Title: dnajc5ab – DnaJ (Hsp40) homolog, subfamily C, member 5ab, Danio rerio

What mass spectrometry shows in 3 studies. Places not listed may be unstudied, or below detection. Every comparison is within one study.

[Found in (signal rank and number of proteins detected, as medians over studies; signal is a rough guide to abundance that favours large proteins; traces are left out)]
- larval trunk	#2800 of 5700 (1 study)
- larva	#3000 of 6000 (1 study)
- embryo	#3400 of 7700 (1 study)